# cpdp, Deoxyribodipyrimidine photo-lyase, Danio rerio [A0A0R4IS22]

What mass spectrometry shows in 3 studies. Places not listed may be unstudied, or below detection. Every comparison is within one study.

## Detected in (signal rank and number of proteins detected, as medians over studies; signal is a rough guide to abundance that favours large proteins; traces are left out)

• larval trunk: rank 340 of 5700 (1 study)
• sperm: rank 680 of 4700 (1 study)
• PAC2 cells: rank 4100 of 6400 (1 study)